Title: Subcellular compartment assignments of proteins in unperturbed Saccharomyces cerevisiae cells (rows 1–422 of 2535)

Budding yeast cells grown without stress were broken open mechanically, and the lysate was split into fractions by differential centrifugation. Each protein's abundance across the fractions gives it a profile. Proteins that belong to the same organelle share similar profiles, so a classifier trained on known marker proteins can assign the remaining proteins to a compartment.

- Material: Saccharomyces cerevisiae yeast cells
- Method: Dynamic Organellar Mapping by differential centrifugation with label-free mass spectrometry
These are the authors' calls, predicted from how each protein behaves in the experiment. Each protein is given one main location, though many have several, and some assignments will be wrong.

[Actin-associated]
Actin-binding protein (ABP1); tRNA(Thr) (cytosine(32)-N(3))-methyltransferase (ABP140); Actin (ACT1); Altered inheritance of mitochondria protein 21 (AIM21); Actin-interacting protein 1 (AIP1); Actin-related protein 2/3 complex subunit 5 (ARC15); Actin-related protein 2/3 complex subunit 3 (ARC18); Actin-related protein 2/3 complex subunit 4 (ARC19); Actin-related protein 2/3 complex subunit 2 (ARC35); Actin-related protein 2/3 complex subunit 1 (ARC40); Actin-related protein 2 (ARP2); Actin-related protein 3 (ARP3); Myosin tail region-interacting protein MTI1 (BBC1); Protein BNI1 (BNI1); Bud neck protein 5 (BNI5); F-actin capping regulator BSP1 (BSP1); Bud site selection protein 6 (BUD6); Protein BZZ1 (BZZ1); F-actin-capping protein subunit alpha (CAP1); F-actin-capping protein subunit beta (CAP2); Cofilin (COF1); Coronin-like protein (CRN1); EH domain-containing and endocytosis protein 1 (EDE1); Actin cytoskeleton-regulatory complex protein END3 (END3); Epsin-1 (ENT1).
Epsin-2 (ENT2); Epsin-4 (ENT4); Kelch repeat-containing protein 1 (KEL1); Proline-rich protein LAS17 (LAS17); Myosin light chain 1 (MLC1): UniProt's location: bud neck and bud tip; Myosin light chain 2 (MLC2): UniProt's location: bud neck; Myosin-1 (MYO1); Myosin-2 (MYO2): UniProt's location: bud neck and bud tip; Myosin-3 (MYO3); Myosin-4 (MYO4): UniProt's location: bud; Myosin-5 (MYO5); Protein PAL1 (PAL1): UniProt's location: cell membrane; Actin cytoskeleton-regulatory complex protein PAN1 (PAN1); Protein PEA2 (PEA2); Actin-regulating kinase PRK1 (PRK1); Reduced viability upon starvation protein 161 (RVS161); Reduced viability upon starvation protein 167 (RVS167); Fimbrin (SAC6); SWI5-dependent HO expression protein 3 (SHE3): UniProt's location: endoplasmic reticulum; Actin cytoskeleton-regulatory complex protein SLA1 (SLA1); Protein SLA2 (SLA2); Kinesin-related protein SMY1 (SMY1); Protein SPA2 (SPA2): UniProt's location: cell tip; Adenylyl cyclase-associated protein (SRV2); Suppressor of yeast profilin deletion (SYP1): UniProt's location: bud neck.
Tropomyosin-1 (TPM1); Twinfilin-1 (TWF1); Verprolin (VRP1).

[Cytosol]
Adenine deaminase (AAH1); Alanine/arginine aminopeptidase (AAP1); Aspartate aminotransferase, cytoplasmic (AAT2); Aminodeoxychorismate synthase (ABZ1); Acyl-CoA-binding protein (ACB1); Acetyl-CoA carboxylase (ACC1); Activator of C kinase protein 1 (ACK1); Alpha1-proteinase inhibitor-degradation deficient protein 37 (ADD37); Phosphoribosylaminoimidazole-succinocarboxamide synthase (ADE1); Adenylosuccinate synthetase (ADE12); Bifunctional purine biosynthesis protein ADE16 (ADE16); Bifunctional purine biosynthesis protein ADE17 (ADE17); Phosphoribosylaminoimidazole carboxylase (ADE2); Amidophosphoribosyltransferase (ADE4); Bifunctional purine biosynthetic protein ADE5,7 (ADE57); Phosphoribosylformylglycinamidine synthase (ADE6); Phosphoribosylglycinamide formyltransferase (ADE8); Alcohol dehydrogenase 1 (ADH1); Alcohol dehydrogenase 5 (ADH5); NADP-dependent alcohol dehydrogenase 6 (ADH6).
Adenylate kinase (ADK1); Adenosine kinase (ADO1); Regulatory protein ADR1 (ADR1): UniProt's location: nucleus; ATPase family gene 2 protein (AFG2); Hsp90 co-chaperone AHA1 (AHA1); Peroxiredoxin AHP1 (AHP1); Protein AIM2 (AIM2); Serine/threonine-protein kinase AKL1 (AKL1); Aldehyde dehydrogenase [NAD(P)+] 2 (ALD3); Magnesium-activated aldehyde dehydrogenase, cytosolic (ALD6); Serine/threonine-protein kinase Haspin homolog ALK1 (ALK1); Arrestin-related trafficking adapter 3 (ALY2); AMP deaminase (AMD1); Protein APA1 (APA1); Actin patches distal protein 1 (APD1); Aminopeptidase 2, mitochondrial (APE2); Adenine phosphoribosyltransferase 1 (APT1); D-arabinose dehydrogenase [NAD(P)+] heavy chain (ARA1); tRNA-aminoacylation cofactor ARC1 (ARC1); N-terminal acetyltransferase A complex catalytic subunit ARD1 (ARD1).
Argininosuccinate synthase (ARG1); Ornithine carbamoyltransferase (ARG3); Argininosuccinate lyase (ARG4); NADPH-dependent aldehyde reductase ARI1 (ARI1); Pentafunctional AROM polypeptide (ARO1); Phospho-2-dehydro-3-deoxyheptonate aldolase, tyrosine-inhibited (ARO4); Chorismate mutase (ARO7); Aromatic/aminoadipate aminotransferase 1 (ARO8); Aromatic amino acid aminotransferase 2 (ARO9); Actin-related protein 4 (ARP4): UniProt's location: nucleus; Activator of SKN7 protein 10 (ASK10); Asparagine synthetase [glutamine-hydrolyzing] 1 (ASN1); Asparagine synthetase [glutamine-hydrolyzing] 2 (ASN2); L-asparaginase 1 (ASP1); Protein AST2 (AST2); Sterol 3-beta-glucosyltransferase (ATG26); Putative protease AXL1 (AXL1): UniProt's location: bud neck; (R,R)-butanediol dehydrogenase (BDH1); GTPase-activating protein BEM2/IPL2 (BEM2); GTPase-activating protein BEM3 (BEM3).
Protein BMH1 (BMH1); Protein BMH2 (BMH2); 25S rRNA (uridine(2843)-N(3))-methyltransferase (BMT6); 3-hydroxyanthranilate 3,4-dioxygenase (BNA1); Biotin--protein ligase (BPL1); UBP3-associated protein BRE5 (BRE5); Inhibitory regulator protein BUD2/CLA2 (BUD2); Ubiquitin ligase-binding protein BUL1 (BUL1); Ubiquitin ligase-binding protein BUL2 (BUL2); Pantothenate kinase CAB1 (CAB1); Phosphopantothenate--cysteine ligase CAB2 (CAB2); Coenzyme A biosynthesis protein 3 (CAB3); Phosphopantetheine adenylyltransferase (CAB4); CCR4-associated factor 16 (CAF16); Cap-associated protein CAF20 (CAF20); Protein CAF40 (CAF40); Elongation factor 1-gamma 1 (CAM1); Arginase (CAR1); Ornithine aminotransferase (CAR2); CCR4-Not complex 3'-5'-exoribonuclease subunit Ccr4 (CCR4).
Superoxide dismutase 1 copper chaperone (CCS1); T-complex protein 1 subunit beta (CCT2); T-complex protein 1 subunit gamma (CCT3); T-complex protein 1 subunit delta (CCT4); T-complex protein 1 subunit epsilon (CCT5); T-complex protein 1 subunit zeta (CCT6); T-complex protein 1 subunit eta (CCT7); T-complex protein 1 subunit theta (CCT8); Cell division control protein 15 (CDC15); Pyruvate kinase 1 (CDC19); Eukaryotic translation initiation factor 4E (CDC33); General negative regulator of transcription subunit 2 (CDC36); Hsp90 co-chaperone Cdc37 (CDC37); General negative regulator of transcription subunit 1 (CDC39); Cell division control protein 48 (CDC48); Protein phosphatase PP2A regulatory subunit B (CDC55); Leucine--tRNA ligase, cytoplasmic (CDC60); Cytoplasmic export protein 1 (CEX1); Citrate synthase, peroxisomal (CIT2); Choline kinase (CKI1).
Serine/threonine-protein kinase CLA4 (CLA4); Clustered mitochondria protein 1 (CLU1); Calmodulin (CMD1); Calcium/calmodulin-dependent protein kinase II (CMK2); Serine/threonine-protein phosphatase 2B catalytic subunit A2 (CMP2); Calcineurin subunit B (CNB1); Hsp70/Hsp90 co-chaperone CNS1 (CNS1); Carbamoyl phosphate synthase arginine-specific small chain (CPA1); Carbamoyl phosphate synthase arginine-specific large chain (CPA2); Peptidyl-prolyl cis-trans isomerase (CPR1); Peptidyl-prolyl cis-trans isomerase CPR6 (CPR6); Cu(2+) suppressing and bleomycin sensitive protein 1 (CUB1); RQC trigger complex subunit CUE3 (CUE3); Ubiquitin-binding protein CUE5 (CUE5); CDC48-associated ubiquitin-like/zinc finger protein 1 (CUZ1); Cytokinesis protein 3 (CYK3); Adenylate cyclase (CYR1); Cystathionine gamma-lyase (CYS3); Cystathionine beta-synthase (CYS4); Dihydroxyacetone kinase 1 (DAK1).
Cell cycle protein kinase DBF2 (DBF2); Serine/threonine-protein kinase DBF20 (DBF20); Deoxycytidylate deaminase (DCD1); mRNA-decapping enzyme subunit 1 (DCP1); m7GpppN-mRNA hydrolase (DCP2); m7GpppX diphosphatase (DCS1); DNA damage-inducible protein 1 (DDI1); Stress protein DDR48 (DDR48); Asparagine--tRNA ligase, cytoplasmic (DED81); RNA polymerase II degradation factor 1 (DEF1); Broad-range acid phosphatase DET1 (DET1); ATP-dependent RNA helicase DHH1 (DHH1); D-2-hydroxyglutarate--pyruvate transhydrogenase DLD3 (DLD3); E3 ubiquitin-protein ligase DMA2 (DMA2); Protein DOA1 (DOA1); Protein DOM34 (DOM34); Protein DOS2 (DOS2); Transcriptional regulatory protein DOT6 (DOT6): UniProt's location: nucleus; DNA polymerase epsilon subunit D (DPB4): UniProt's location: nucleus; 2-(3-amino-3-carboxypropyl)histidine synthase subunit 1 (DPH1).
2-(3-amino-3-carboxypropyl)histidine synthase subunit 2 (DPH2); Diphthine methyl ester synthase (DPH5); Diphthine--ammonia ligase (DPH6); Aspartate--tRNA ligase, cytoplasmic (DPS1); Fe-S cluster assembly protein DRE2 (DRE2); Ubiquitin domain-containing protein DSK2 (DSK2): UniProt's location: nucleus; D-aminoacyl-tRNA deacylase (DTD1); Cys-Gly metallodipeptidase DUG1 (DUG1); Probable di- and tripeptidase DUG2 (DUG2); Urea amidolyase (DUR1,2); Deoxyuridine 5'-triphosphate nucleotidohydrolase (DUT1); Dynein light chain 1, cytoplasmic (DYN2); Deoxyhypusine synthase (DYS1); Protein EAP1 (EAP1); Nonsense-mediated mRNA decay factor EBS1 (EBS1); Protein ECM21 (ECM21); Protein ECM25 (ECM25); Putative ATP-dependent RNA helicase ECM32 (ECM32); Enhancer of mRNA-decapping protein 3 (EDC3); Elongation factor 1-beta (EFB1).
Protein-lysine N-methyltransferase EFM1 (EFM1); Protein-lysine N-methyltransferase EFM4 (EFM4); Protein-lysine N-methyltransferase EFM5 (EFM5); Elongation factor 2 (EFT1); Nascent polypeptide-associated complex subunit beta-1 (EGD1); Nascent polypeptide-associated complex subunit alpha (EGD2); Elongator complex protein 2 (ELP2); Elongator complex protein 3 (ELP3); Putative glucokinase-2 (EMI2); Essential for maintenance of the cell wall protein 1 (EMW1); Enolase 1 (ENO1); Enolase 2 (ENO2); Ribosome biogenesis protein ERB1 (ERB1): UniProt's location: nucleus and nucleolus; Acetyl-CoA acetyltransferase (ERG10); Mevalonate kinase (ERG12); Farnesyl pyrophosphate synthase (ERG20); Phosphomevalonate kinase (ERG8); FKBP12-associated protein 1 (FAP1); Fatty acid synthase subunit beta (FAS1); Fatty acid synthase subunit alpha (FAS2).
Fructose-bisphosphate aldolase (FBA1); Cytosine deaminase (FCY1); Ferulic acid decarboxylase 1 (FDC1); Hsp70 nucleotide exchange factor FES1 (FES1); GTP cyclohydrolase 1 (FOL2); Dihydrofolate synthetase (FOL3); Flippase kinase 1 (FPK1); FK506-binding protein 1 (FPR1); Putative Xaa-Pro aminopeptidase FRA1 (FRA1); Fumarate reductase 1 (FRD1); Phenylalanine--tRNA ligase beta subunit (FRS1); Phenylalanine--tRNA ligase alpha subunit (FRS2); Family of serine hydrolases 1 (FSH1); Eukaryotic translation initiation factor 5B (FUN12); Uracil phosphoribosyltransferase (FUR1); Translation initiation factor eIF2B subunit gamma (GCD1); Eukaryotic translation initiation factor 2 subunit gamma (GCD11); Translation initiation factor eIF2B subunit delta (GCD2); Translation initiation factor eIF2B subunit epsilon (GCD6); Translation initiation factor eIF2B subunit beta (GCD7).
eIF-2-alpha kinase activator GCN1 (GCN1); eIF-2-alpha kinase GCN2 (GCN2); Protein GCN20 (GCN20); Translation initiation factor eIF2B subunit alpha (GCN3); ADP-ribosylation factor GTPase-activating protein GCS1 (GCS1); Glycerophosphocholine phosphodiesterase GDE1 (GDE1); NADP-specific glutamate dehydrogenase 1 (GDH1); Rab GDP-dissociation inhibitor (GDI1); Genetic interactor of prohibitin 7, mitochondrial (GEP7): UniProt's location: mitochondrion; Golgi to ER traffic protein 4 (GET4); Glutamine--fructose-6-phosphate aminotransferase [isomerizing] (GFA1); mRNA transport factor GFD1 (GFD1); Prefoldin subunit 4 (GIM3); Prefoldin subunit 2 (GIM4); Prefoldin subunit 5 (GIM5); Serine/threonine-protein kinase GIN4 (GIN4); GLC7-interacting protein 3 (GIP3); GLC7-interacting protein 4 (GIP4); Protein GIR2 (GIR2); Zinc finger protein GIS2 (GIS2).
Protein GLC8 (GLC8); Glucokinase-1 (GLK1); Glutamine synthetase (GLN1); Glutamine--tRNA ligase (GLN4); Glyoxalase I (GLO1); Hydroxyacylglutathione hydrolase, cytoplasmic isozyme (GLO2); Glutamate synthase [NADH] (GLT1); Low specificity L-threonine aldolase (GLY1); 6-phosphogluconate dehydrogenase, decarboxylating 1 (GND1); Guanine nucleotide-binding protein subunit beta 1 (GPB1); Glycerol-3-phosphate dehydrogenase [NAD(+)] 2, mitochondrial (GPD2); Phosphoglycerate mutase 1 (GPM1); Glycerol-1-phosphate phosphohydrolase 1 (GPP1); Glycerol-1-phosphate phosphohydrolase 2 (GPP2); NADPH-dependent aldose reductase GRE3 (GRE3); Glutaredoxin-1 (GRX1); Monothiol glutaredoxin-3 (GRX3); Monothiol glutaredoxin-4 (GRX4); Glutathione synthetase GSH2 (GSH2); GMP synthase [glutamine-hydrolyzing] (GUA1).
Guanylate kinase (GUK1); Glutamate--tRNA ligase, cytoplasmic (GUS1); Probable GTPase-activating protein GYL1 (GYL1); GTPase-activating protein GYP5 (GYP5); Transcriptional activator HAA1 (HAA1): UniProt's location: nucleus; Inosine triphosphate pyrophosphatase (HAM1); Elongation factor 1 alpha-like protein (HBS1); Hsp90 co-chaperone HCH1 (HCH1); Eukaryotic translation initiation factor 3 subunit J (HCR1); DNA polymerase alpha-associated DNA helicase A (HCS1); Heterogeneous nuclear rnp K-like protein 2 (HEK2); E3 ubiquitin-protein ligase HEL2 (HEL2); Oxygen-dependent coproporphyrinogen-III oxidase (HEM13); Delta-aminolevulinic acid dehydratase (HEM2); Porphobilinogen deaminase (HEM3); Protein HGH1 (HGH1); ATP phosphoribosyltransferase (HIS1); Histidine biosynthesis trifunctional protein (HIS4); Histidinol-phosphate aminotransferase (HIS5); 1-(5-phosphoribosyl)-5-[(5-phosphoribosylamino)methylideneamino] imidazole-4-carboxamide isomerase (HIS6).
Imidazole glycerol phosphate synthase hisHF (HIS7); Adenosine 5'-monophosphoramidase HNT1 (HNT1); Mitogen-activated protein kinase HOG1 (HOG1); Aspartate-semialdehyde dehydrogenase (HOM2); Aspartokinase (HOM3); Homoserine dehydrogenase (HOM6); Histone deacetylase HOS3 (HOS3): UniProt's location: nucleus; Hypoxanthine-guanine phosphoribosyltransferase (HPT1); Protein HRI1 (HRI1); Serine/threonine-protein kinase HRK1 (HRK1); RING-box protein HRT1 (HRT1); ATP-dependent molecular chaperone HSC82 (HSC82); Protein arginine N-methyltransferase HSL7 (HSL7): UniProt's location: bud neck; Heat shock protein 104 (HSP104); 12 kDa heat shock protein (HSP12); Heat shock protein 42 (HSP42); ATP-dependent molecular chaperone HSP82 (HSP82); Protein HUA2 (HUA2); Hexokinase-1 (HXK1); Hexokinase-2 (HXK2).
Protein HYM1 (HYM1); Eukaryotic translation initiation factor 5A-1 (HYP2); Isopentenyl-diphosphate delta-isomerase (IDI1); mRNA stability protein IGO1 (IGO1); mRNA stability protein IGO2 (IGO2); Elongator complex protein 5 (IKI1); Elongator complex protein 1 (IKI3); Isoleucine--tRNA ligase, cytoplasmic (ILS1); Inosine-5'-monophosphate dehydrogenase 2 (IMD2); Inosine-5'-monophosphate dehydrogenase 3 (IMD3); Inosine-5'-monophosphate dehydrogenase 4 (IMD4); Golgin IMH1 (IMH1); Inclusion body clearance protein IML2 (IML2); Inositol monophosphatase 1 (INM1); Inorganic pyrophosphatase (IPP1); Inhibitory regulator protein IRA1 (IRA1); Increased recombination centers protein 21 (IRC21); Benzil reductase ((S)-benzoin forming) IRC24 (IRC24); J protein JJJ1 (JJJ1): UniProt's location: nucleus; Protein JLP2 (JLP2).
Importin subunit beta-4 (KAP123); Inositol hexakisphosphate kinase 1 (KCS1); Kelch repeat-containing protein 3 (KEL3); Serine/threonine protein kinase KIN1 (KIN1); Serine/threonine-protein kinase KIN2 (KIN2); Lysine--tRNA ligase, cytoplasmic (KRS1); Protein KTI12 (KTI12); Leucine aminopeptidase 2 (LAP2); Protein LDB19 (LDB19); PX domain-containing protein LEC1 (LEC1): UniProt's location: endoplasmic reticulum and lipid droplet; 3-isopropylmalate dehydratase (LEU1); Deoxyhypusine hydroxylase (LIA1); ELMO family protein LMO1 (LMO1); Rho-GTPase-activating protein LRG1 (LRG1); LAS seventeen-binding protein 3 (LSB3); Large subunit GTPase 1 (LSG1); LSM1-LSM7 complex subunit LSM1 (LSM1); Protein LSM12 (LSM12); LSM complex subunit LSM2 (LSM2); LSM complex subunit LSM3 (LSM3).
LSM complex subunit LSM4 (LSM4); LSM complex subunit LSM5 (LSM5); LSM complex subunit LSM6 (LSM6); Low molecular weight phosphotyrosine protein phosphatase (LTP1); Saccharopine dehydrogenase [NAD(+), L-lysine-forming] (LYS1): UniProt's location: peroxisome; L-2-aminoadipate reductase (LYS2); Saccharopine dehydrogenase [NADP(+), L-glutamate-forming] (LYS9); E3 ubiquitin-protein ligase MAG2 (MAG2); N-alpha-acetyltransferase 35, NatC auxiliary subunit (MAK10); N-alpha-acetyltransferase 30 (MAK3); Methionine aminopeptidase 1 (MAP1); Methionine aminopeptidase 2 (MAP2); Metacaspase-1 (MCA1); Protein kinase MCK1 (MCK1); Methylthioribulose-1-phosphate dehydratase (MDE1); Malate dehydrogenase, cytoplasmic (MDH2); N-terminal acetyltransferase B complex subunit MDM20 (MDM20); GTPase-activating protein GYP2 (MDR1); Negative regulator of sporulation MDS3 (MDS3); Ubiquitin-like protein MDY2 (MDY2).
Methionine--tRNA ligase, cytoplasmic (MES1); Homocysteine/cysteine synthase (MET17); DNA repair/transcription protein MET18/MMS19 (MET18): UniProt's location: nucleus; 3'(2'),5'-bisphosphate nucleotidase (MET22); Sulfite reductase [NADPH] subunit beta (MET5); 5-methyltetrahydropteroyltriglutamate--homocysteine methyltransferase (MET6); Folylpolyglutamate synthase (MET7); S-methyl-5'-thioadenosine phosphorylase (MEU1); MAP-homologous protein 1 (MHP1); Post-transcriptional regulator MKT1 (MKT1); Ubiquitin-conjugating enzyme variant MMS2 (MMS2); General negative regulator of transcription subunit 4 (MOT2); Suppressor protein MPT5 (MPT5); Methylthioribose-1-phosphate isomerase (MRI1); RNA-binding protein MRN1 (MRN1); Uncharacterized protein MRP8 (MRP8); Rab proteins geranylgeranyltransferase component A (MRS6); Morphogenesis-related protein MSB1 (MSB1); Methylenetetrahydrofolate dehydrogenase [NAD(+)] (MTD1); mRNA transport regulator MTR10 (MTR10): UniProt's location: nucleus.
ATP-dependent RNA helicase DOB1 (MTR4): UniProt's location: nucleus; Protein MUK1 (MUK1); Diphosphomevalonate decarboxylase (MVD1); Peptide methionine sulfoxide reductase (MXR1); Nuclear polyadenylated RNA-binding protein 3 (NAB3): UniProt's location: nucleus and nucleoplasm; ATP-dependent helicase NAM7 (NAM7); Nucleosome assembly protein (NAP1); Cytosolic Fe-S cluster assembly factor NAR1 (NAR1); Probable 26S proteasome regulatory subunit p28 (NAS6).

The assignments agree well with established yeast cell biology: nucleoporins such as NSP1, NUP84 and POM34 fall in the nuclear envelope, the sterol enzymes ERG6 and ERG7 and the lipases TGL1, TGL3 and TGL4 in lipid droplets, and V-ATPase subunit VMA8 and the transporter YCF1 in the vacuole. These are predictions from co-fractionation rather than imaging, so proteins that sit at organelle contact sites or cycle between compartments may be placed in only one of their locations. The septin CDC11, for example, is grouped with the plasma membrane, which reflects its cortical ring at the bud neck.